## SDH (Sorbitol dehydrogenase) in Arabidopsis thaliana

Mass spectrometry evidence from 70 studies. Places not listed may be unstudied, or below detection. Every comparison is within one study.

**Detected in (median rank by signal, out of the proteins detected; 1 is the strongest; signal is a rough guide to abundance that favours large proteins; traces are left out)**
• seedling | rank 530 of 3900 (20 studies, middle half 430 to 740)
• shoot | rank 540 of 4100 (6 studies, 160 to 890)
• seedling (Arabidopsis thaliana with Actinacidiphila bryophytorum) | rank 460 of 2400 (1 study)
• root | rank 660 of 4800 (7 studies, 330 to 2200)
• seedling (Arabidopsis thaliana with Actinacidiphila cocklensis) | rank 480 of 2400 (1 study)
• leaf | rank 520 of 2600 (14 studies, middle half 320 to 540)
• rosette | rank 560 of 2500 (5 studies, 240 to 1000)
• seed | rank 440 of 1400 (3 studies, 320 to 460)
• cell suspension culture | rank 940 of 4800 (1 study)
• whole plant | rank 980 of 4600 (5 studies, 410 to 2300)
• leaf epidermis | rank 910 of 3700 (1 study)
• dry seed | rank 910 of 2800 (1 study)
• leaf epidermis (Arabidopsis thaliana with Fusarium graminearum) | rank 1200 of 3600 (1 study)
• cultured cells | rank 1800 of 3500 (3 studies, 1300 to 1900)

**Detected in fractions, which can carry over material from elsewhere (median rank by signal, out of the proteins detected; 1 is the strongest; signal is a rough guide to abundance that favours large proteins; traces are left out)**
• seed, polysomes | rank 360 of 5300 (1 study)
• seed, monosomes | rank 510 of 6300 (1 study)
• leaf, soluble fraction | rank 310 of 2000 (2 studies, 91 to 530)
• hypocotyl, cytosol | rank 490 of 2900 (1 study)
• cotyledon, soluble fraction | rank 400 of 1800 (1 study)
• leaf, apoplastic fluid | rank 340 of 1300 (1 study)
• cell suspension culture, soluble fraction | rank 820 of 6000 (1 study)
• leaf, ammonium sulfate fraction | rank 380 of 1300 (1 study)
• leaf, membranes | rank 550 of 2600 (1 study)

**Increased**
• 10 mM KNO3 vs 1 mM KNO3, in Col-0 wild type — roots of 11-day-old Arabidopsis thaliana seedlings — 1.8× (n=4)
• 10 mM KNO3 vs 1 mM KNO3, in nlp7 mutant — roots of 11-day-old Arabidopsis thaliana seedlings — 1.7× (n=4)
• 10 mM KNO3 vs 1 mM KNO3, in anac mutant — roots of 11-day-old Arabidopsis thaliana seedlings — 1.6× (n=3)
• Cvi-0 vs Col-0, imbibed seeds, monosomal fraction — seeds of Arabidopsis thaliana accession Cvi-0 vs seeds of Arabidopsis thaliana accession Col-0 — 2.4× (n=3)
• 72 h white light vs 0 h (etiolated) — whole seedlings of Arabidopsis thaliana Col-0 grown 3 days in the dark — 1.6× (n=3)
• 96 h white light vs 0 h (etiolated) — whole seedlings of Arabidopsis thaliana Col-0 grown 3 days in the dark — 1.7× (n=3)
• carbon starvation vs control with carbon — Arabidopsis thaliana Col-0 plants — 2.5× (n=4)
• carbon starvation vs control with carbon, in atg5 knockout — Arabidopsis thaliana plants — 3.2× (n=4)
• carbon starvation vs control with carbon, in atg7 knockout — Arabidopsis thaliana plants — 3.4× (n=4)
• carbon starvation vs control with carbon, in atg8 nine-gene mutant — Arabidopsis thaliana plants — 4× (n=4)

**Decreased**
• Albugo candida Nc2 infection (10 days) vs uninfected — apoplastic fluid from leaves of Arabidopsis thaliana — 2.7× (n=3)
• 48 h vs 26 h after imbibition — seeds of Arabidopsis thaliana Col-0 — 1.8× (n=3)
• nitrogen starvation vs control with nitrogen — Arabidopsis thaliana Col-0 plants — 2.2× (n=4)
• nitrogen starvation vs control with nitrogen, in atg5 knockout — Arabidopsis thaliana plants — 1.9× (n=4)
• nitrogen starvation vs control with nitrogen, in atg7 knockout — Arabidopsis thaliana plants — 2.1× (n=4)
• nitrogen starvation vs control with nitrogen, in atg8 nine-gene mutant — Arabidopsis thaliana plants — 1.9× (n=4)

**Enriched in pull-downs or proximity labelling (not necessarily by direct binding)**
• K48-linked tetraubiquitin pull-down vs monoubiquitin — pull-downs from leaves of four-week-old Arabidopsis thaliana plants 24 h after spraying with 0.5 mM salicylic acid — 2.7× (n=3)
• M1-linked tetraubiquitin pull-down vs monoubiquitin — pull-downs from leaves of four-week-old Arabidopsis thaliana plants 24 h after spraying with 0.5 mM salicylic acid — 2.9× (n=3)
• BIN2-YFP-TurboID vs YFP-YFP-TurboID proximity labeling — transgenic Arabidopsis thaliana seedlings expressing TurboID fusions, grown 16 days on 14N or 15N medium — 2.9× (n=2)
• SWP73A-YFP pull-down vs YFP-only control — anti-GFP pull-downs from three-week-old Arabidopsis thaliana plants — 2.3× (n=6)
• SWP73B-YFP pull-down vs YFP-only control — anti-GFP pull-downs from three-week-old Arabidopsis thaliana plants — 2.1× (n=6)
• RGA-TurboID pull-down vs GFP-TurboID control — streptavidin pull-downs from Arabidopsis thaliana seedlings expressing RGA-TurboID vs streptavidin pull-downs from Arabidopsis thaliana seedlings expressing GFP-TurboID — 2.1× (n=3)